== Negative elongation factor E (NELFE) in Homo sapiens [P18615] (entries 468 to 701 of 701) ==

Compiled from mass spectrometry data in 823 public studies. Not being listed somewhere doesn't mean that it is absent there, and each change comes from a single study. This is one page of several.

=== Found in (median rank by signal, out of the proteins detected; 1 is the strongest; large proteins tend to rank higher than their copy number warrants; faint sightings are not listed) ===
* blood neutrophils: rank 3500 of 5000 (1 study)
* HEL92.1.7 cells: rank 3800 of 5800 (1 study)
* metastatic pancreatic ductal adenocarcinoma tumor: rank 4200 of 7000 (1 study)
* SET-2 cells: rank 3900 of 5900 (1 study)
* A549 cells (Homo sapiens with Influenza B virus): rank 3700 of 5300 (1 study)
* kidney tubular epithelial cells: rank 4800 of 9200 (1 study)
* BLM cells: rank 4400 of 7700 (1 study)
* PL-21 cells: rank 3900 of 5700 (1 study)
* midbrain organoids: rank 4000 of 6300 (1 study)
* cervical squamous cell carcinoma cells: rank 4100 of 6300 (1 study)
* granulosa cells: rank 3900 of 5700 (1 study)
* WM239A cells: rank 4400 of 7200 (1 study)
* ME-1 cells: rank 4000 of 5800 (1 study)
* germinal vesicle oocytes: rank 4100 of 6000 (1 study)
* jejunal enterocytes: rank 4200 of 6200 (1 study)
* jejunal mucosa: rank 4300 of 6400 (1 study)
* kidney: rank 4300 of 6400 (1 study)
* enteroids: rank 4400 of 6300 (1 study)
* OV81.2 cells: rank 4700 of 7200 (1 study)
* KM12SM cells: rank 4600 of 6700 (1 study)
* liver sinusoidal endothelial cells: rank 4700 of 6800 (1 study)
* head and neck squamous cell carcinoma tumor: rank 5500 of 9200 (1 study)

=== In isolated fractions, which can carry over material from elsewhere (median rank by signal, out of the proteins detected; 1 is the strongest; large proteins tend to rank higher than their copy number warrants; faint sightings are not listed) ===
* fibroblasts, nucleus (Homo sapiens with Murine respirovirus): rank 750 of 6600 (1 study)
* fibroblasts, nucleus: rank 750 of 6600 (1 study)
* Huh7 cells, cytoplasm: rank 760 of 5700 (1 study)
* HEK293T cells, gel filtration complex fractions: rank 430 of 1500 (1 study)
* U2OS cells, nucleus: rank 810 of 3100 (1 study)
* MDA-MB-231 cells, nucleus: rank 1000 of 4600 (1 study)
* BEAS-2B cells, nucleus: rank 990 of 3600 (1 study)
* HEK293F cells, nucleus: rank 1300 of 5100 (1 study)
* Huh7 cells, nucleus: rank 1200 of 4200 (1 study)

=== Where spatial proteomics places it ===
* nucleus: U2OS cells, NCI-H1568 cells, NCI-H1975 cells, NCI-H2009 cells, NCI-H727 cells, Flp-In 293 cells, SGBS preadipocytes, THP-1 cells, CFBE41o- cells

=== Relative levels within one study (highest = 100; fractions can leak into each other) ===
* haematopoietic and lymphoid cancer cell lines 100, autonomic ganglia cancer cell lines 71, urinary tract cancer cells 69, esophagus cancer cell lines 67, down to pleura cancer cell lines 36
* NB4 cells 100, ML-2 cells 98, Kasumi-1 cells 88, THP-1 cells 87, down to ME-1 cells 41
* MCF7 cells 100, K562 cells 100, SK-MEL-2 cells 96, NCI-H1975 cells 92, down to A431 cells 42
* SW1990 cells 100, AsPC-1 cells 87, HPAC cells 75, Panc 10.05 cells 64, down to PANC-1 cells 26

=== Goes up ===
* immature hepatocytes (day 16 of differentiation) derived from human embryonic stem cells; HNF4A DNA-binding domain deletion vs wild type, at day 16: quantified only in Day 16 DBD mutant (n=4)
* H9 human embryonic stem cells differentiating into induced neurons by NGN2 induction; day 8 vs day 0 of neuronal differentiation: 1.4× (n=2)
* liver tissue from patients with hepatocellular carcinoma; hepatocellular carcinoma tumor vs adjacent non-tumor tissue: 2.7× (n=124)
* human MDA-MB-231 breast cancer cells vs human MCF-10A breast epithelial cells; MDA-MB-231 triple-negative breast cancer cells vs non-tumorigenic MCF-10A cells: 1.7× (n=9)
* 3D neural stem cell spheroids derived from human SBAD2 iPSCs by neural induction vs human SBAD2 induced pluripotent stem cells; day 21 neural stem cells vs day 0 iPSCs: 1.6× (n=5)
* human PaTu-8902 pancreatic cancer cells; 5 uM brequinar (7 days) vs DMSO: 1.3× (n=3)
* human SH-SY5Y neuroblastoma cells; differentiated vs undifferentiated, wild type: 1.7× (n=3)

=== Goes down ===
* human 1BR3-hTERT immortalized fibroblasts; 6 Gy irradiation (48 h) vs untreated, in PBRM1 knockout cells: 1.6× (n=2)
* 10-week cortical organoids differentiated from human induced pluripotent stem cells vs human induced pluripotent stem cells (UCLiOO017-A-1 line); cortical organoids (IDMA medium) vs undifferentiated iPSCs: 4.2× (n=3)
* adipocytes differentiated in culture from stromal vascular fraction cells of human subcutaneous adipose tissue; rosiglitazone vs solvent control: 1.6× (n=7)
* human HCC827 lung adenocarcinoma cells; gefitinib-resistant HCC827/GR vs parental HCC827: 1.9× (n=3)
* CD34-positive hematopoietic stem cells from mobilized peripheral blood of healthy donors, expanded in vitro; 14 days on 3D PDMS scaffolds vs day 0: 1.6× (n=4)
* human induced pluripotent stem cells undergoing hepatogenic differentiation; day 12 of hepatogenic differentiation vs day 0 undifferentiated: 1.6× (n=4)
* human HMC3 microglial cells; Torin2 (24 h) vs DMSO: 1.5× (n=3)
* human hTERT RPE-1 retinal pigment epithelial cells; ionizing radiation-induced senescence vs proliferating cells: 3.2× (n=4)
* NP-40-insoluble fraction of human IMR90 lung fibroblasts; replicative senescent vs proliferative: 1.8× (n=4)
* NP-40-soluble fraction of human IMR90 lung fibroblasts; replicative senescent vs proliferative, both ATP-supplemented: 1.5× (n=4)
* proliferative early-passage human IMR90 lung fibroblasts; serum starvation (0.01% FBS, 1 day) vs complete medium: 1.5× (n=3)
* human hiPSC-derived Ngn2-induced neurons vs human hiPSCs; Ngn2-induced neurons (18 days) vs hiPSCs: 3.8× (n=2)
* day-12 induced neurons derived from human H9 embryonic stem cells; ATG12 knockout vs wild type: 1.3× (n=3)
* human iPSC-derived cells carrying doxycycline-inducible NGN2, cultured feeder-free; day 7 of neuronal induction vs undifferentiated iPSCs: 1.8× (n=3)
* human iPSC-derived cells carrying doxycycline-inducible NGN2, cultured feeder-free; day 14 of neuronal induction vs undifferentiated iPSCs: 1.6× (n=3)
* decellularized extracellular matrix deposited by iPSC-derived cardiac fibroblasts; pro-fibrotic conditions (no bFGF, higher seeding density) vs control (bFGF): 4.4× (n=3)
* human iPSC-derived cardiomyocytes; day 60 vs day 5 of maturation, wild type: 4.7× (n=3)
* human iPSC-derived cardiomyocytes; day 60 vs day 5 of maturation, cTnC D65A mutant: 3.6× (n=3)
* human induced pluripotent stem cells differentiated into keratinocytes in culture; day 17 of differentiation vs day 0: 1.9× (n=5)
* human KOLF2.1J iPSCs differentiated into neurons in culture; day 7 of neuronal differentiation vs undifferentiated iPSCs: 2.1× (n=5)
* human KOLF2.1J iPSCs differentiated into neurons in culture; day 10 of neuronal differentiation vs undifferentiated iPSCs: 2.1× (n=5)
* human KOLF2.1J iPSCs differentiated into neurons in culture; day 14 of neuronal differentiation vs undifferentiated iPSCs: 2.9× (n=5)
* human KOLF2.1J iPSCs differentiated into neurons in culture; day 21 of neuronal differentiation vs undifferentiated iPSCs: 4.3× (n=5)
* human KOLF2.1J iPSCs differentiated into neurons in culture; day 28 of neuronal differentiation vs undifferentiated iPSCs: 3.7× (n=5)
* human NGN3-inducible iPSC-derived neurons (NGN3m line) differentiated in culture; day 5 vs day 0 of doxycycline-induced NGN3 differentiation: 2.1× (n=3)
* human NGN3-inducible iPSC-derived neurons (NGN3m line) differentiated in culture; day 5 vs day 3 of doxycycline-induced NGN3 differentiation: 1.9× (n=3)
* human Ff-I01 iPSCs differentiated into hepatocyte-like cells in 2D culture; day 17 of differentiation vs day 0 iPSCs: 2× (n=2)
* human Ff-I01 iPSCs differentiated into hepatocyte-like cells in 2D culture; day 21 of differentiation vs day 0 iPSCs: 2.1× (n=3)
* human MDA-MB-231 breast cancer cells; palbociclib (7 days) vs DMSO, in serum-containing medium: 2.1× (n=2)
* human MDA-MB-231 breast cancer cells; palbociclib (7 days) vs DMSO, serum-free medium for the last 24 h: 1.8× (n=3)
* human MDA-MB-435 cells; CPYPP (10 µM, 24 h) vs untreated: 2.1× (n=2)
* primary human myotubes differentiated in culture from skeletal muscle myoblasts in serum-free medium; IGF1 supplementation vs none, day 7 of differentiation: 1.6× (n=4)
* primary human myotubes differentiated in culture from skeletal muscle myoblasts in serum-free medium; day 10 vs day 1 of differentiation, without IGF1: 1.7× (n=4)
* primary human myotubes differentiated in culture from skeletal muscle myoblasts in serum-free medium; day 10 vs day 1 of differentiation, with IGF1: 1.6× (n=4)
* human PANC-1 pancreatic cancer cells; RMC-7977 (168 h) vs DMSO: 1.6× (n=3)
* pancreatic cells differentiated in vitro from human embryonic stem cell line HUES8; day 59 duct-like organoids vs day 13 pancreatic progenitors: 1.4× (n=3)
* human PC3 prostate cancer cells vs human RWPE-1 benign prostate epithelial cells; PC3 prostate cancer cells vs benign RWPE-1 cells, both in MEM: 1.7× (n=3)
* bioprinted 3D vascularized placenta barrier tissue models made from primary human trophoblasts and stroma cells; late-stage vs early-stage model: 2.6× (n=3)
* primary human hepatocytes in culture; diclofenac (6 h) vs untreated: 1.8× (n=3)
* human ReNcell neural stem cells differentiated into neurons; day 18 vs day 0 of neuronal induction, 2D culture: 1.7× (n=2)
* human ReNcell neural stem cells differentiated into neurons; day 8 vs day 0 of neuronal induction, 3D culture: 1.5× (n=2)
* human ReNcell neural stem cells differentiated into neurons; day 18 vs day 0 of neuronal induction, 3D culture: 2.1× (n=2)
* human RPE1 cells arrested in G1 with palbociclib; palbociclib 6 days vs 2 days: 1.4× (n=3)
* human RPE1 cells arrested in G1 with palbociclib; palbociclib alone (enlarged) vs palbociclib plus Torin1 for 6 days: 1.3× (n=3)
* in vitro stimulated primary human T cells; chronic vs acute stimulation at day 8: 1.6× (n=3)
* PMA-differentiated human THP-1 macrophages vs human THP-1 cells; PMA-differentiated M0 macrophages vs undifferentiated THP-1 monocytes: 1.5× (n=3)
* human WI-38 fibroblast cells; aging vs control: 1.5×

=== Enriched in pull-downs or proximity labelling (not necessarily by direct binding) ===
* RIME pull-downs from human 42D enzalutamide-resistant prostate cancer cells; ARNTL pull-down vs IgG, enzalutamide-resistant 42D cells: 6.1× (n=4)
* streptavidin pull-downs of biotinylated proteins from fixed human cultured cells; XIST RNA FISH+ labeling vs control: 2.8× (n=3)
* streptavidin BioID pull-downs from human HEK293 T-REx Flp-In cells; BirA*-CAPAM pull-down vs NLS-BirA*: 2.4× (n=3)
* streptavidin pull-downs of biotinylated proteins from human HAP1 cells; TurboID-PARP7 pull-down vs parental cells without TurboID: quantified only in TurboID-PARP7 (n=3)
* streptavidin pull-downs of biotinylated nuclear proteins from human HCT116 cells; RBM42-APEX2 pull-down vs parental control without APEX2, both etoposide-treated: quantified only in RBM42-APEX2 etoposide (n=3)
* proximity-labelled proteins in human Flp-In T-REx 293 UPF3B knockout cells; TurboID-UPF3B wild type vs TurboID control: quantified only in UPF3B wild type (n=3)
* streptavidin pull-downs from human HEK293 cells; EHMT2-BirA*Flag pull-down vs BirA*Flag alone: 8.4× (n=3)
* streptavidin pull-downs from human HEK293 cells; BirA*Flag-tLT330 pull-down vs BirA*Flag alone: 3.7× (n=3)
* streptavidin pull-downs from human HEK293 cells; tLT330-BirA*Flag pull-down vs BirA*Flag alone: 6.3× (n=3)
* streptavidin pull-downs from human HEK-293 cells expressing AP-ubiquitin and BirA constructs; BirA-RAD18 vs BirA control, both UV-exposed with biotin: 2.3× (n=3)
* human 293T cells; organic solvent extraction of cross-linked nucleic acid-protein complexes vs total cell lysate: 4.2× (n=3)
* streptavidin pull-downs from human HEK293T (Flp-In T-REx 293) cells with tetracycline-induced expression of the biotin ligase BirA*, grown with biotin; PSMA4-BirA* pull-down vs BirA* alone: 2.7× (n=4)
* anti-Flag pull-downs from human HEK293T cells; Flag-p62 pull-down vs empty vector pull-down: 5.6× (n=3)
* streptavidin pull-downs of biotinylated proteins from live human HEK293T cells expressing APEX2 constructs; APEX2-lamin A fusion vs free APEX2: 2.2× (n=4)
* immunoprecipitates from human JJN3 myeloma cells; anti-DCAF1 pull-down vs IgG pull-down, VPR08 (300)-treated cells: 2.8× (n=3)
* RNA-binding protein pull-downs from human Jurkat T cells co-incubated with EVs from RBE cells; EV RNA-tagged pull-down vs control, 1 h co-incubation: 2.3× (n=3)
* RIME pull-downs from human LNCaP prostate cancer cells; ARNTL pull-down vs IgG, cells in FBS: 8.1× (n=4)
* RIME pull-downs from human LNCaP prostate cancer cells; ARNTL pull-down vs IgG, cells treated with enzalutamide for 48 h: 4.1× (n=4)
* anti-Flag BAR pull-downs from human MCF7-Tet-Off cells with inducible ERα-Flag; ERα-Flag BAR without doxycycline vs with doxycycline (ERα-Flag silenced): 5.6× (n=3)
* RIME pull-downs from human MCF-7 cells; TRIM24 pull-down vs IgG: quantified only in MCF-7 TRIM24 (n=4)
* streptavidin pull-downs of biotinylated proteins from human MRC-5/hTERT lung fibroblasts expressing TurboID fusions; IRF9-TurboID vs TurboID-GFP, both with IFN-α2 for 20 min: 10× (n=3)
* streptavidin pull-downs of biotinylated proteins from human MRC-5/hTERT lung fibroblasts expressing TurboID fusions; IRF9-TurboID vs TurboID-GFP, both with IFN-α2 for 120 min: 8.8× (n=3)
* StcE E447D mucin pull-downs from human SK-BR-3 breast cancer cell lysate vs human SK-BR-3 breast cancer cell lysate; StcE E447D pull-down vs unenriched lysate: 300× (n=3)
* nucleic acid affinity pull-downs from lysates of human THP-1 cells; poly(I:C) vs poly(C): quantified only in poly(I:C) (n=4)
* nucleic acid affinity pull-downs from lysates of human THP-1 cells; 5' cap ssRNA vs 5' hydroxyl ssRNA: 2000× (n=3)
* nucleic acid affinity pull-downs from lysates of human THP-1 cells; 5' cap0 ssRNA vs 5' hydroxyl ssRNA: 3500× (n=3)
* nucleic acid affinity pull-downs from lysates of human THP-1 cells; 5' cap1 ssRNA vs 5' hydroxyl ssRNA: 1700× (n=3)
* streptavidin pull-downs from human U2OS cell lines stably expressing TurboID constructs; TurboID-PML wild type vs TurboID alone: 4.6× (n=3)
* streptavidin pull-downs from human U2OS cell lines stably expressing TurboID constructs; TurboID-PML 3MAS mutant vs TurboID alone: 4× (n=3)
* streptavidin pull-downs from human U2OS cell lines stably expressing TurboID constructs; TurboID-PML wild type vs TurboID alone, both with arsenic trioxide: 9.6× (n=3)
* anti-HA pull-downs of the chromatin fraction from human U2OS SPT6-AID cells; HA-RPB3 pull-down vs untagged control pull-down: quantified only in HA-RPB3 control (n=3)
* streptavidin pull-downs from human U2OS Flp-In T-REx cells expressing TurboID fusions, induced with tetracycline for 24 h; TurboID-TAp53β pull-down vs TurboID alone: 3.8× (n=3)
* streptavidin pull-downs from human U2OS Flp-In T-REx cells expressing TurboID fusions, induced with tetracycline for 24 h; TurboID-Δ133p53α pull-down vs TurboID alone: 3.2× (n=3)
* streptavidin pull-downs from human U2OS Flp-In T-REx cells expressing TurboID fusions, induced with tetracycline for 24 h; TurboID-Δ133p53β pull-down vs TurboID alone: 2.8× (n=3)
* streptavidin pull-downs from human U2OS Flp-In T-REx cells expressing TurboID fusions, induced with tetracycline for 24 h; TurboID-Δ40p53α pull-down vs TurboID alone: 6.9× (n=3)
* RIME chromatin pull-downs from human VCaP cells; SUMO2/3 pull-down vs IgG control pull-down, vehicle-treated: 19× (n=3)

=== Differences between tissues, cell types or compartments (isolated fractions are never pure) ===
* microdissected layers of human developing neocortex; cortical plate vs ventricular zone: 2.1× lower (n=4, technical repeats)
* Homo sapiens HEK293F cells; nuclear fraction vs cytoplasmic fraction: 4.4× higher (n=4)
* sorted cells of the IDH1-mutant astrocytoma-derived line LGG275 after growth factor withdrawal; CD44-negative GLAST-negative oligodendrocyte-like cells vs CD44-positive GLAST-positive astrocyte-like cells: 1.9× higher (n=3)
* Homo sapiens; PC3 vs 22RV1 cells, both vehicle controls in full medium: 2.4× lower (n=2)
* Homo sapiens; RKO cells vs iPSCs: 1.6× higher (n=3)

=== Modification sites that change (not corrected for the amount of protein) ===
* K95 acetylation (P18615): human HAP1 cells; MS-275 (3 µM, 24 h) vs untreated: 1.4× lower (n=3)
* K95 acetylation (P18615): human JJN3 multiple myeloma cells; KANSL2 knockout vs wild type: 1.6× higher (n=4)
* S115 phosphorylation (P18615): human 5637 bladder cancer cells; hypoxia and glucose deprivation vs normoxia and glucose-replete: 1.7× higher (n=3)
* S115 phosphorylation (P18615): human A549 cells; HBSS starvation (1 h) vs fed DMEM: 3.4× higher (n=6)
* S115 phosphorylation (P18615): human coronary artery endothelial cells in culture; VEGFA (5 min) vs untreated: 3.6× higher (n=4)
* S115 phosphorylation (P18615): human coronary artery endothelial cells in culture; VEGFA (15 min) vs untreated: 4.4× higher (n=4)
* S115 phosphorylation (P18615): human DLD-1 cells; 10% serum (10 min) vs untreated: 2× higher (n=4)
* S115 phosphorylation (P18615): human H1975 lung adenocarcinoma cells; osimertinib-resistant AZR4 vs sensitive parental, both treated with 50 nM osimertinib for 1 h: 1.5× higher (n=3)
* S115 phosphorylation (P18615): human HaCaT cells; 10% serum (10 min) vs untreated: 2.6× higher (n=4)
* S115 phosphorylation (P18615): human HCT116 cells; Salmonella infection (30 min) vs uninfected: 2.8× higher (n=3)
* S115 phosphorylation (P18615): human HCT116 cells; Salmonella infection (2 h) vs uninfected: 1.7× higher (n=3)
* S115 phosphorylation (P18615): human HCT116 cells; Salmonella infection for 2 h vs 30 min: 1.6× lower (n=3)
* S115 phosphorylation (P18615): human foreskin fibroblast HFF-1 cells; monkeypox virus infection (12 h) vs mock: 2× higher (n=5)
* S115 phosphorylation (P18615): human iPSC-derived alveolar epithelial type 2 cells carrying doxycycline-inducible KRAS G12D; doxycycline-induced KRAS G12D vs vehicle: 1.5× lower (n=4)
* S115 phosphorylation (P18615): human Jurkat T cells; activation for 18 h vs unstimulated: 1.9× lower (n=3)
* S115 phosphorylation (P18615): human MCF-7 breast cancer cells; FGF4 (1 h) vs untreated: 3.4× higher (n=3)
* S115 phosphorylation (P18615): human MIA PaCa-2 pancreatic cancer cells; MRTX1257 (24 h) vs DMSO: 1.5× higher (n=4)
* S115 phosphorylation (P18615): human OVCAR-8 ovarian cancer cells; brigatinib (2.5 µM, 24 h) vs untreated: 1.8× lower (n=3)
* S115 phosphorylation (P18615): human RPE1 epithelial cells; DYRK1B-SFB overexpression (doxycycline, 36 h) vs DYRK1B control line: 1.6× lower (n=2)
* S115 phosphorylation (P18615): human RPE-1 retinal pigment epithelial cells; DYRK1A(WT)-SFB overexpression vs parental: 1.5× lower (n=4)
* S115 phosphorylation (P18615): differentiated human SGBS adipocytes at day 12 vs human SGBS preadipocytes; differentiated adipocytes (solvent) vs preadipocytes: 8.4× lower (n=4)
* S115 phosphorylation (P18615): human skin-derived mast cells cultured from skin; SCF (8 min) vs untreated: 4.8× higher (n=3)
* S115 phosphorylation (P18615): human skin-derived mast cells cultured from skin; SCF (30 min) vs untreated: 4.8× higher (n=3)
* S115 phosphorylation (P18615): human skin-derived mast cells cultured from foreskin tissue; SCF (8 min) vs untreated: 4.8× higher (n=3)
* S115 phosphorylation (P18615): human skin-derived mast cells cultured from foreskin tissue; SCF (30 min) vs untreated: 4.8× higher (n=3)
* S115 phosphorylation (P18615): human SU-DHL-4 cells; additional 10% serum (10 min) vs untreated: 1.9× higher (n=4)
* S115 phosphorylation (P18615): CMAS knockout THP-1 macrophages stimulated with LPS; soluble Siglec-9 glycopolypeptide vs vehicle, both with LPS for 5 min: 1.4× higher (n=3)
* S115 phosphorylation (P18615): CMAS knockout THP-1 macrophages stimulated with LPS; lipid-tethered Siglec-9 glycopolypeptide vs vehicle, both with LPS for 5 min: 1.9× higher (n=3)
* S115 phosphorylation (P18615): human U2OS cells; SP600125 (10 µM, 48 h) vs DMSO: 1.6× higher (n=3)
* S115 phosphorylation (P18615): human WTC11 induced pluripotent stem cells in pluripotency medium; hypertonic shock for 5 min vs untreated control: 8.2× higher (n=4)
* S131 phosphorylation (P18615): human BT-474 cells; 10% serum (10 min) vs untreated: 2.2× higher (n=4)
* S131 phosphorylation (P18615): human cardiac myocytes (HCM) in culture; 10% serum (10 min) vs untreated: 4× higher (n=4)
* S131 phosphorylation (P18615): human DLD-1 cells; 10% serum (10 min) vs untreated: 2.4× higher (n=4)
* S131 phosphorylation (P18615): human HaCaT cells; 10% serum (10 min) vs untreated: 2.3× higher (n=4)
* S131 phosphorylation (P18615): human MIA PaCa-2 cells; 10% serum (10 min) vs untreated: 1.5× higher (n=4)
* S131 phosphorylation (P18615): human ML-1 cells; 10% serum (10 min) vs untreated: 1.7× higher (n=4)
* S131 phosphorylation (P18615): human OVCAR5 ovarian cancer cells; cisplatin for 24 h vs untreated, V5-CT45 cells: 2.5× lower (n=4)
* S131 phosphorylation (P18615): human retinal pigment epithelial cells; USP7 inhibitor (2 h) vs untreated: 1.4× higher (n=3)
* S131 phosphorylation (P18615): human retinal pigment epithelial cells; okadaic acid vs untreated: 1.4× higher (n=3)
* S131 phosphorylation (P18615): human RPE-1 retinal pigment epithelial cells; DYRK1A(WT)-SFB overexpression vs parental: 1.5× lower (n=4)
* S131 phosphorylation (P18615): human RPE-1 retinal pigment epithelial cells; kinase-dead DYRK1A(K188R)-SFB vs wild-type DYRK1A-SFB overexpression: 1.8× higher (n=4)
* S165 phosphorylation (P18615): human MCF7 breast cancer cells; palbociclib-resistant vs palbociclib-sensitive, both LTED in oestrogen-deprived medium: 4.1× higher (n=3)
* S165 phosphorylation (P18615): human OVCAR-8 ovarian cancer cells; brigatinib (2.5 µM, 1 h) vs untreated: 2.4× lower (n=3)
* S165 phosphorylation (P18615): human OVCAR-8 ovarian cancer cells; brigatinib (2.5 µM, 24 h) vs untreated: 2.2× lower (n=3)
* S165 phosphorylation (P18615): human retinal pigment epithelial cells; okadaic acid vs untreated: 1.6× higher (n=3)
* S165 phosphorylation (P18615): human RPE1 epithelial cells; DYRK1B-SFB overexpression (doxycycline, 36 h) vs DYRK1B control line: 1.6× lower (n=2)
* S178 phosphorylation (P18615): human retinal pigment epithelial cells; okadaic acid vs untreated: 1.6× lower (n=3)
* S181 phosphorylation (P18615): human A549-ACE2 cells; SARS-CoV-2 infection (24 h) vs mock: 3.7× lower (n=3)
* S181 phosphorylation (P18615): human retinal pigment epithelial cells; okadaic acid vs untreated: 1.5× lower (n=3)
* S181 phosphorylation (P18615): human RPE1 epithelial cells; DYRK1B-SFB overexpression (doxycycline, 36 h) vs DYRK1B control line: 1.5× lower (n=2)
* S181 phosphorylation (P18615): human SU-DHL-4 cells; additional 10% serum (10 min) vs untreated: 16× lower (n=4)
* S181 phosphorylation (P18615): human U251 glioblastoma cells; 10 µM ALGERNON (72 h) vs untreated: 3.4× higher (n=4)
* S249 phosphorylation (P18615): human OVCAR5 ovarian cancer cells; cisplatin for 24 h vs untreated, V5 control cells: 1.9× lower (n=4)
* S249 phosphorylation (P18615): human RPE-1 retinal pigment epithelial cells; DYRK1A(WT)-SFB overexpression vs parental: 1.5× lower (n=4)
* S249 phosphorylation (P18615): human pluripotent stem cells differentiating into cerebral organoids; 8 days vs 0 min of differentiation: 1.5× lower (n=4)
* S251 phosphorylation (P18615): human HaCaT cells; 10% serum (10 min) vs untreated: 5× higher (n=4)
* S251 phosphorylation (P18615): human Jurkat T cells; activation for 6 h vs unstimulated: 2.1× lower (n=3)
* S251 phosphorylation (P18615): human Jurkat T cells; activation for 18 h vs unstimulated: 2.4× lower (n=3)
* S251 phosphorylation (P18615): human MIA PaCa-2 pancreatic cancer cells; MRTX1257 (24 h) vs DMSO: 1.4× higher (n=4)
* S251 phosphorylation (P18615): human OVCAR5 ovarian cancer cells; cisplatin for 24 h vs untreated, V5 control cells: 2× lower (n=4)
* S251 phosphorylation (P18615): human OVCAR5 ovarian cancer cells; cisplatin for 24 h vs untreated, V5-CT45 cells: 2.7× lower (n=4)
* S251 phosphorylation (P18615): human retinal pigment epithelial cells; USP7 inhibitor (4 h) vs untreated: 1.4× higher (n=2)
* S251 phosphorylation (P18615): human RPE-1 retinal pigment epithelial cells; DYRK1A(WT)-SFB overexpression vs parental: 1.3× lower (n=4)
* S281 phosphorylation (P18615): human cardiac myocytes (HCM) in culture; 10% serum (10 min) vs untreated: 4.6× lower (n=4)
* S353 phosphorylation (P18615): human 5637 bladder cancer cells; hypoxia and glucose deprivation vs normoxia and glucose-replete: 2.8× lower (n=3)
* S353 phosphorylation (P18615): human BL-2 Burkitt lymphoma cells; 30 min anti-IgM stimulation vs unstimulated, both with DMSO solvent: 1.6× lower (n=2)
* S353 phosphorylation (P18615): human Jurkat T cells; activation for 15 min vs unstimulated: 1.7× lower (n=3)
* S353 phosphorylation (P18615): human Jurkat T cells; activation for 6 h vs unstimulated: 1.6× lower (n=3)
* S353 phosphorylation (P18615): human retinal pigment epithelial cells; okadaic acid vs untreated: 1.9× higher (n=3)
* S353 phosphorylation (P18615): human RPE-1 retinal pigment epithelial cells; DYRK1A(WT)-SFB overexpression vs parental: 3.2× lower (n=4)
* S353 phosphorylation (P18615): human RPE-1 retinal pigment epithelial cells; kinase-dead DYRK1A(K188R)-SFB vs wild-type DYRK1A-SFB overexpression: 2.8× higher (n=4)
* S353 phosphorylation (P18615): differentiated human SGBS adipocytes at day 12 vs human SGBS preadipocytes; differentiated adipocytes (solvent) vs preadipocytes: 2.3× lower (n=4)
* S353 phosphorylation (P18615): human SW-480 colorectal adenocarcinoma cells; LB-100 (4 µM, 12 h) vs untreated: 1.6× higher (n=4)
* S353 phosphorylation (P18615): CMAS knockout THP-1 macrophages stimulated with LPS; soluble Siglec-9 glycopolypeptide vs vehicle, both with LPS for 5 min: 1.8× lower (n=3)
* S353 phosphorylation (P18615): CMAS knockout THP-1 macrophages stimulated with LPS; lipid-tethered Siglec-9 glycopolypeptide vs vehicle, both with LPS for 5 min: 1.7× lower (n=3)
* S368 phosphorylation (P18615): human SU-DHL-4 cells; additional 10% serum (10 min) vs untreated: 3.7× higher (n=4)
* S37 phosphorylation (P18615): human BL-2 Burkitt lymphoma cells; 30 min anti-IgM stimulation vs unstimulated, both with DMSO solvent: 2.7× higher (n=2)
* S37 phosphorylation (P18615): human D425 medulloblastoma cells; Prostetin (250 nM, 1 h) vs DMSO, both stimulated with bFGF: 1.8× lower (n=3)
* S49 phosphorylation (P18615): human HCT116 cells; Salmonella infection (30 min) vs uninfected: 7.3× higher (n=3)
* S49 phosphorylation (P18615): human HCT116 cells; Salmonella infection (2 h) vs uninfected: 3× higher (n=3)
* S49 phosphorylation (P18615): human HCT116 cells; Salmonella infection for 2 h vs 30 min: 2.5× lower (n=3)
* S51 phosphorylation (P18615): human A549 cells; HBSS starvation (1 h) vs fed DMEM: 3.7× higher (n=6)
* S51 phosphorylation (P18615): human ACHN kidney cancer cells with RICTOR shRNA vs human ACHN kidney cancer cells with scrambled shRNA; RICTOR shRNA vs scrambled shRNA, both not irradiated: 1.5× higher (n=4)
* S51 phosphorylation (P18615): human DLD-1 cells; 10% serum (10 min) vs untreated: 3.6× higher (n=4)
* S51 phosphorylation (P18615): human HaCaT cells; 10% serum (10 min) vs untreated: 3.1× higher (n=4)
* S51 phosphorylation (P18615): human HCT116 cells; Salmonella infection (30 min) vs uninfected: 7.7× higher (n=3)
* S51 phosphorylation (P18615): human HCT116 cells; Salmonella infection (2 h) vs uninfected: 2.9× higher (n=3)
* S51 phosphorylation (P18615): human HCT116 cells; Salmonella infection for 2 h vs 30 min: 2.4× lower (n=3)
* S51 phosphorylation (P18615): human Jurkat T cells; activation for 15 min vs unstimulated: 3.5× higher (n=3)
* S51 phosphorylation (P18615): human Jurkat T cells; activation for 6 h vs unstimulated: 2.1× higher (n=3)
* S51 phosphorylation (P18615): human MIA PaCa-2 pancreatic cancer cells; MRTX1257 (24 h) vs DMSO: 1.4× higher (n=4)
* S51 phosphorylation (P18615): human PANC-1 pancreatic carcinoma cells; vvDD-IL2 vaccinia virus infection vs mock: 1.3× higher (n=4)
* S51 phosphorylation (P18615): differentiated human SGBS adipocytes at day 12; 2 µM rosiglitazone vs solvent control: 1.8× lower (n=4)
* S51 phosphorylation (P18615): human skin-derived mast cells cultured from skin; SCF (8 min) vs untreated: 9.6× higher (n=3)
* S51 phosphorylation (P18615): human skin-derived mast cells cultured from skin; SCF (30 min) vs untreated: 8.4× higher (n=3)
* S51 phosphorylation (P18615): human skin-derived mast cells cultured from foreskin tissue; SCF (8 min) vs untreated: 9.6× higher (n=3)
* S51 phosphorylation (P18615): human skin-derived mast cells cultured from foreskin tissue; SCF (30 min) vs untreated: 8.4× higher (n=3)
* S51 phosphorylation (P18615): human SW-480 colorectal adenocarcinoma cells; LB-100 (4 µM, 12 h) vs untreated: 2.8× higher (n=4)
* S51 phosphorylation (P18615): human U2OS osteosarcoma cells; ionizing irradiation vs untreated, urea lysis: 2.9× higher (n=3)
* S51 phosphorylation (P18615): human U2OS osteosarcoma cells; ionizing irradiation vs untreated, RNA-Bee lysis: 3.7× higher (n=3)
* S89 phosphorylation (P18615): CMAS knockout THP-1 macrophages stimulated with LPS; soluble Siglec-9 glycopolypeptide vs vehicle, both with LPS for 5 min: 1.4× lower (n=3)
* T91 phosphorylation (P18615): human retinal pigment epithelial cells; USP7 inhibitor (2 h) vs untreated: 2.6× higher (n=3)
* T91 phosphorylation (P18615): human retinal pigment epithelial cells; USP7 inhibitor (4 h) vs untreated: 2.9× higher (n=2)